Title: Homo sapiens Rho GTPase-activating protein 12 (ARHGAP12) (entries 1 to 224 of 448)

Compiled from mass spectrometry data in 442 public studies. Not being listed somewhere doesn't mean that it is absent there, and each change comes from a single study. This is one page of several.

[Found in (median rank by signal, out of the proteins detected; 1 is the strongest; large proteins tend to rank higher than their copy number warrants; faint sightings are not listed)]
- GSC456 glioblastoma stem cells	no. 1100 of 7000 (1 study)
- LM2 cells	no. 1200 of 7400 (1 study)
- K029A cells	no. 1400 of 6600 (1 study)
- mesangial cells	no. 1400 of 6800 (1 study)
- renal proximal tubular epithelial cells (Homo sapiens with BK polyomavirus)	no. 1500 of 7500 (1 study)
- SNU-C5 cells (Homo sapiens with Escherichia coli)	no. 1700 of 9100 (1 study)
- renal proximal tubular epithelial cells	no. 1600 of 7500 (1 study)
- SNU-C5 cells	no. 1700 of 8000 (1 study)
- iPSC-derived astrocytes (Homo sapiens with JC polyomavirus)	no. 1700 of 7600 (1 study)
- MRC-5 cells	no. 1500 of 5900 (1 study)
- LS180 cells	no. 2100 of 11000 (1 study)
- ovarian clear cell carcinoma cells	no. 1600 of 6100 (1 study)
- BT-20 cells	no. 1800 of 8100 (1 study)
- MRC-5 cells (Homo sapiens with Simian adenovirus Y25 with Severe acute respiratory syndrome coronavirus 2)	no. 1600 of 5900 (1 study)
- LS1034 cells	no. 1900 of 7900 (1 study)
- osteoblasts	no. 1800 of 7100 (1 study)
- NCI-H1568 cells	no. 1800 of 7200 (1 study)
- A549 cells (Homo sapiens with Simian adenovirus Y25 with Severe acute respiratory syndrome coronavirus 2)	no. 1700 of 6400 (1 study)
- iPSC-derived neuronal cells	no. 1900 of 7600 (1 study)
- pancreatic stroma	no. 1600 of 5300 (1 study)
- Hep3B2.1-7 cells	no. 1800 of 6600 (1 study)
- AsPC-1 cells	no. 1600 of 5300 (2 studies, 1600 to 1700)
- iPSC-derived retinal pigment epithelium	no. 2000 of 7600 (1 study)
- MEL202 R625G-DEG cells	no. 2000 of 7900 (1 study)
- iPSC-derived neural cells	no. 2100 of 8300 (1 study)
- THP-1 macrophages (Homo sapiens with Vaccinia virus)	no. 2000 of 7200 (1 study)
- HFFF-TERT fibroblasts (Homo sapiens with human cytomegalovirus)	no. 2000 of 7300 (1 study)
- Capan-2 cells	no. 1700 of 4900 (1 study)
- exocrine pancreas parenchyma	no. 1800 of 5900 (1 study)
- colorectal cancer organoids	no. 1900 of 6300 (2 studies, 1800 to 2000)
- bone marrow mesenchymal stem cells	no. 1800 of 5500 (2 studies, 1700 to 2000)
- colorectal tumor	no. 2300 of 8000 (2 studies, 1800 to 2800)
- HCCLM3 cells	no. 2000 of 5800 (1 study)
- KM12L4a cells	no. 1900 of 5600 (1 study)
- giant cell tumor of bone cells	no. 2200 of 7000 (1 study)
- A549-ACE2 cells (Homo sapiens with Severe acute respiratory syndrome coronavirus 2)	no. 2000 of 6000 (2 studies, 980 to 3000)
- SNU-423 cells	no. 2100 of 6600 (1 study)
- urothelial cells	no. 2300 of 7500 (1 study)
- HPAF-II cells	no. 1800 of 4900 (1 study)
- urothelial cells (Homo sapiens with BK polyomavirus)	no. 2300 of 7500 (1 study)
- fibroblasts (Homo sapiens with Murine respirovirus)	no. 2300 of 7300 (1 study)
- 1BR3-hTERT cells	no. 2300 of 7400 (1 study)
- HCT116 cells	no. 2100 of 6000 (25 studies, middle half 1600 to 2400)
- A549-ACE2 cells	no. 2100 of 6000 (2 studies, 1000 to 3100)
- HFFF-TERT fibroblasts	no. 2200 of 6900 (2 studies, 2100 to 2400)
- LNCaP AI cells	no. 2300 of 6700 (1 study)
- HFFF-TERT fibroblasts (Homo sapiens with Vaccinia virus)	no. 2300 of 6900 (2 studies, 2200 to 2500)
- HFFF-TERT fibroblasts (Homo sapiens with Human betaherpesvirus 5)	no. 2400 of 7000 (2 studies, 2200 to 2600)
- induced neurons	no. 2500 of 7800 (2 studies, 2400 to 2700)
- foreskin fibroblasts	no. 2500 of 7200 (1 study)
- synovial membrane	no. 2400 of 7000 (1 study)
- prefrontal cortex	no. 2700 of 8500 (1 study)
- HPAC cells	no. 2300 of 6100 (1 study)
- ARPE-19 cells	no. 2700 of 8300 (1 study)
- GP2d cells	no. 2300 of 6200 (1 study)
- LGG275 astrocytoma cells	no. 2200 of 5300 (1 study)
- MIA PaCa-2 cells	no. 2300 of 6100 (6 studies, 1500 to 3400)
- embryoid bodies	no. 2600 of 7200 (1 study)
- embryonic stem cells	no. 2600 of 7200 (5 studies, 1900 to 4500)
- A549-hACE2 cells (Homo sapiens with Severe acute respiratory syndrome coronavirus 2)	no. 2500 of 6700 (1 study)
- kidney tubular epithelial cells	no. 3000 of 9200 (1 study)
- SK-MEL-147 cells	no. 2800 of 8000 (1 study)
- A549-hACE2 cells	no. 2600 of 6700 (1 study)
- 1321N1 cells	no. 3300 of 11000 (1 study)
- hepatocytes	no. 2300 of 5100 (1 study)
- stem cell-derived cerebral organoids	no. 2400 of 5600 (1 study)
- HT-29 cells	no. 2900 of 8300 (4 studies, 1200 to 3800)
- HFFF2 cells	no. 2700 of 6700 (1 study)
- SK-MEL-28 cells	no. 3400 of 11000 (1 study)
- tear fluid	no. 1900 of 3200 (2 studies, 1700 to 2000)
- U2OS cells	no. 2900 of 7400 (9 studies, middle half 2800 to 3800)
- Calu-3 cells (Homo sapiens with Severe acute respiratory syndrome coronavirus 2)	no. 2900 of 7400 (3 studies, 1700 to 3700)
- NCI-H2030 cells	no. 2600 of 6200 (1 study)
- fibroblasts	no. 2800 of 7000 (2 studies, 2300 to 3400)
- VL-17A cells	no. 2600 of 6100 (1 study)
- pancreatic tumor	no. 3100 of 8200 (2 studies, 2700 to 3400)
- KM12SM cells	no. 2800 of 6700 (1 study)
- A549 cells	no. 2800 of 6900 (21 studies, middle half 2400 to 3500)
- Caco-2 cells (Homo sapiens with Severe acute respiratory syndrome coronavirus 2)	no. 2500 of 5200 (3 studies, 2400 to 2800)
- iPSC-derived cardiomyocytes	no. 3200 of 8500 (2 studies, 1600 to 4800)
- tumor	no. 2700 of 6200 (1 study)
- NCI-H660 cells	no. 3300 of 9500 (1 study)
- osteosarcoma cells	no. 2900 of 7100 (1 study)
- coronary artery smooth muscle cells	no. 2200 of 4000 (1 study)
- THP-1 macrophages	no. 2800 of 6300 (2 studies, 1900 to 3600)
- BLM cells	no. 3100 of 7700 (1 study)
- GAMG cells	no. 2900 of 7000 (2 studies, 2300 to 3500)
- Mast97 cells	no. 3300 of 8700 (1 study)
- glioma stem cells	no. 3200 of 8500 (2 studies, 2600 to 3900)
- mammary xenograft tumor (Homo sapiens with Mus musculus)	no. 3200 of 8100 (1 study)
- Caco-2 cells	no. 2800 of 6000 (4 studies, 1700 to 2900)
- metastatic pancreatic ductal adenocarcinoma tumor	no. 3000 of 7000 (1 study)
- MCF-7 cells	no. 3100 of 7200 (15 studies, middle half 2600 to 3700)
- Hs 578T cells	no. 2700 of 5500 (1 study)
- induced pluripotent stem cells	no. 3200 of 7800 (11 studies, middle half 2400 to 4300)
- SK-OV-3 cells	no. 2100 of 3400 (2 studies, 1800 to 2400)
- HepG2 cells	no. 3200 of 7700 (13 studies, middle half 2600 to 3800)
- naive pluripotent stem cells	no. 2400 of 4300 (1 study)
- BT-549 cells	no. 3000 of 7000 (3 studies, 1600 to 3300)
- A549 cells (Homo sapiens with Influenza A virus)	no. 3100 of 7100 (4 studies, 2600 to 3400)
- intestinal organoid monolayers (Homo sapiens with microbial community)	no. 2900 of 6300 (1 study)
- MAST109 cells	no. 3400 of 8700 (1 study)
- MDA-MB-231 cells	no. 2900 of 6300 (14 studies, middle half 2000 to 3300)
- MDA-MB-231-LM2 cells	no. 2800 of 5600 (1 study)
- DLD-1 cells	no. 3600 of 9300 (2 studies, 1700 to 5400)
- KM12 cells	no. 2700 of 5500 (2 studies, 2400 to 3100)
- SW1463 cells	no. 3500 of 8600 (1 study)
- MCF7 and T47D cells	no. 3200 of 7400 (1 study)
- blood neutrophils	no. 2600 of 5000 (1 study)
- colon organoids	no. 3200 of 7500 (1 study)
- HT-1080 cells	no. 3400 of 8200 (3 studies, 2800 to 4400)
- esophagus	no. 2600 of 4700 (2 studies, 1500 to 3700)
- cerebral organoids	no. 3100 of 6800 (4 studies, 2800 to 5000)
- SW1990 cells	no. 3200 of 7000 (1 study)
- VCaP cells	no. 3100 of 6300 (2 studies, 2600 to 3500)
- iPSC-derived macrophages	no. 3300 of 7200 (2 studies, 3200 to 3400)
- mesenchymal stem cells	no. 3200 of 6900 (2 studies, 2700 to 3700)
- HFFF2 cells (Homo sapiens with Human betaherpesvirus 5)	no. 3200 of 6800 (1 study)
- colon goblet cells	no. 3200 of 6800 (1 study)
- H9 embryonic stem cells	no. 2600 of 4600 (1 study)
- Calu-3 cells	no. 3400 of 7400 (2 studies, 3100 to 3700)
- KM12C cells	no. 3200 of 6800 (1 study)
- A-498 cells	no. 3400 of 7400 (1 study)
- tumor pericytes	no. 3000 of 5600 (1 study)
- KCNR cells	no. 3700 of 8700 (1 study)
- transplanted colon organoids	no. 3300 of 6700 (1 study)
- iPSC-derived cortical neurons	no. 2700 of 4600 (1 study)
- fibroblasts (Homo sapiens with Human betaherpesvirus 5)	no. 3300 of 6900 (1 study)
- T24 cells	no. 3500 of 7700 (2 studies, 3300 to 3800)
- prostate cancer cells	no. 3700 of 8400 (2 studies, 2100 to 5300)
- A431 cells	no. 3600 of 8000 (2 studies, 3000 to 4300)
- A375 cells	no. 3200 of 6100 (11 studies, middle half 2500 to 3600)
- iPSC-derived neurons	no. 3700 of 8100 (3 studies, 3100 to 4700)
- medulloblastoma tumor	no. 3700 of 8300 (1 study)
- synovial fibroblasts	no. 3200 of 6000 (1 study)
- A549-ACE2 cells (Homo sapiens with Severe acute respiratory syndrome-related coronavirus)	no. 3100 of 5700 (1 study)
- SUM159PT cells	no. 3200 of 6000 (4 studies, 2600 to 3500)
- cultured breast cell line	no. 3400 of 6900 (1 study)
- mammary epithelial and breast cancer cell lines	no. 2700 of 4300 (1 study)
- SH-SY5Y cells	no. 4000 of 9400 (5 studies, 3500 to 4900)
- colon cancer cells	no. 3200 of 6100 (1 study)
- low-grade serous ovarian carcinoma cell lines	no. 3100 of 5500 (1 study)
- dermal fibroblasts	no. 3200 of 5800 (5 studies, 1200 to 4700)
- A549 cells (Homo sapiens with Influenza B virus)	no. 3100 of 5300 (1 study)
- pancreatic islets	no. 3000 of 5200 (2 studies, 2400 to 3700)
- lung	no. 3900 of 8800 (3 studies, 2800 to 4500)
- cortical organoids	no. 3000 of 4900 (3 studies, 2800 to 4000)
- D283 Med cells	no. 4100 of 9600 (1 study)
- iPSC-derived astrocytes	no. 3500 of 6900 (3 studies, 3300 to 3700)
- ES-2 cells	no. 3000 of 4800 (1 study)
- SaOS-2 cells	no. 3100 of 5400 (2 studies, 2600 to 3700)
- gastric cancer cell lines	no. 3700 of 7500 (1 study)
- hippocampal graft (Homo sapiens with Mus musculus)	no. 3800 of 7600 (1 study)
- MDA-MB-468 cells	no. 3500 of 6700 (3 studies, 3200 to 4000)
- pancreatic neuroendocrine neoplasm	no. 3600 of 7000 (1 study)
- breast tumor	no. 3500 of 6700 (1 study)
- DAOY cells	no. 3600 of 7000 (1 study)
- kidney tubulointerstitium	no. 3600 of 6800 (1 study)
- enteroids	no. 3500 of 6300 (1 study)
- SW480 cells	no. 3900 of 7900 (5 studies, 1900 to 4100)
- choroid plexus organoids	no. 3500 of 6300 (1 study)
- RKO cells	no. 3700 of 7100 (4 studies, 3300 to 4800)
- kidney	no. 3000 of 4500 (1 study)
- HEK293 cells	no. 3900 of 7700 (15 studies, middle half 2600 to 5000)
- trophectoderm-like cells	no. 4100 of 8600 (1 study)
- pancreas	no. 3500 of 6300 (2 studies, 2700 to 4300)
- KGN cells	no. 2800 of 4100 (1 study)
- U-87 MG cells	no. 3900 of 7900 (2 studies, 3200 to 4700)
- SKOV3-IP1 cells	no. 3500 of 6300 (1 study)
- luminal progenitor cells	no. 3400 of 5800 (1 study)
- microglia	no. 3800 of 7200 (1 study)
- gingival fibroblasts (Homo sapiens with Human alphaherpesvirus 1)	no. 3300 of 5200 (1 study)
- OVSAHO cells	no. 3200 of 5000 (1 study)
- iPSC-derived myoblasts	no. 3400 of 5700 (1 study)
- perirhinal cortex	no. 3200 of 4900 (1 study)
- AGS cells	no. 3300 of 5300 (3 studies, 2800 to 4100)
- HEK293A cells	no. 3000 of 4400 (1 study)
- Jurkat cells	no. 4000 of 7700 (1 study)
- hippocampus	no. 3200 of 5000 (2 studies, 3200 to 3300)
- neural progenitor cells	no. 4000 of 7500 (2 studies, 3200 to 4700)
- retinal pigment epithelium	no. 3900 of 7100 (1 study)
- intestinal epithelial cell monolayers	no. 3400 of 5500 (1 study)
- glioblastoma cells	no. 4300 of 8700 (2 studies, 3600 to 5000)
- lentoid bodies	no. 4300 of 8700 (1 study)
- NCI-H1975 cells	no. 4100 of 7900 (1 study)
- SW620 cells	no. 3800 of 6800 (3 studies, 3700 to 3900)
- cancer cell lines	no. 3800 of 6900 (2 studies, 3100 to 4600)
- prostate cancer organoids	no. 3900 of 7100 (1 study)
- HaCaT cells	no. 4200 of 8400 (3 studies, 3900 to 4700)
- neural stem cells	no. 4300 of 8400 (2 studies, 3800 to 4700)
- hTERT RPE-1 cells	no. 4100 of 7800 (2 studies, 3000 to 5200)
- iPSC-derived dopaminergic neurons	no. 4400 of 8800 (1 study)
- exocrine pancreas	no. 3600 of 5800 (2 studies, 2900 to 4200)
- kidney cortex	no. 3700 of 6200 (1 study)
- cancer-associated fibroblasts	no. 3800 of 6700 (2 studies, 3500 to 4200)
- A673 cells	no. 3700 of 6300 (1 study)
- EA.hy926 cells	no. 4200 of 7900 (2 studies, 3900 to 4600)
- LS174T cells	no. 3700 of 6000 (1 study)
- IGROV1 cells	no. 3400 of 5200 (1 study)
- SK-BR-3 cells	no. 3600 of 5600 (1 study)
- medulloblastoma	no. 4200 of 7700 (2 studies, 3700 to 4700)
- bladder cancer cell lines	no. 3300 of 4900 (1 study)
- blastocyst	no. 3700 of 5800 (1 study)
- BT-474 cells	no. 3700 of 5800 (4 studies, 2200 to 4400)
- skin fibroblasts	no. 3900 of 6400 (2 studies, 2200 to 5600)
- COR-L24 cells	no. 4500 of 8500 (1 study)
- iPSC-derived microglia	no. 4000 of 6700 (2 studies, 3600 to 4400)
- MCF10A cells	no. 4200 of 7300 (4 studies, 2800 to 4700)
- SK-MEL-2 cells	no. 4000 of 6600 (1 study)
- U937 cells	no. 4200 of 7300 (1 study)
- testis	no. 3700 of 5700 (1 study)
- HAP1 cells	no. 4200 of 7200 (3 studies, 3800 to 5400)
- breast	no. 3800 of 5900 (1 study)
- soleus muscle	no. 3700 of 5800 (1 study)
- brain	no. 3700 of 5700 (2 studies, 3500 to 3900)
- sperm	no. 3500 of 5000 (1 study)
- MFM223 and MDA-MB-231 cells	no. 4100 of 6900 (1 study)
- CA1 region of hippocampus	no. 3600 of 5300 (1 study)
- HMC3 cells	no. 4500 of 8200 (1 study)
- skin tumor	no. 4000 of 6500 (1 study)
- OE33 cells	no. 3700 of 5500 (1 study)
- WM239A cells	no. 4200 of 7200 (1 study)
- MD55A3 cells	no. 4400 of 7700 (1 study)
- iPSC-derived midbrain progenitor cells	no. 4100 of 6700 (1 study)